== PA14_56870 – DUF1513 domain-containing protein, Pseudomonas aeruginosa [A0A0H2ZGL7] ==

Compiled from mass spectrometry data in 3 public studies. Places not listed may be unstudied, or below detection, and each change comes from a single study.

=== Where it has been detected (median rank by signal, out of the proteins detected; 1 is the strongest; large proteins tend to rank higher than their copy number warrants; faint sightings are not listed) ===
pellicle biofilm	rank 1200 of 1800 (1 study)

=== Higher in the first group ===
nutrient-replete growth vs 48 h nitrogen starvation [Pseudomonas aeruginosa UCBPP-PA14 cells in MOPS minimal medium]: 16x (n=4)
3 h vs 1 h of growth [Pseudomonas aeruginosa PA14 liquid cultures]: 2x (n=4)